Title: Callithrix jacchus PHGDH D-3-phosphoglycerate dehydrogenase

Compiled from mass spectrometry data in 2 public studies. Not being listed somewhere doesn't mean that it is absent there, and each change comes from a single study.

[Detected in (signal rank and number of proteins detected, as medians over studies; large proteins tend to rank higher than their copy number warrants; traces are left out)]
testicular peritubular cells	rank 140 of 2200 (1 study)
testis	rank 230 of 2500 (1 study)

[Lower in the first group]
bleomycin (25 µg/ml, 24 h, analysed after 10 days) vs DMSO vehicle [immortalized marmoset testicular peritubular cells (iMKTPC) in culture]: 1.8× (n=4)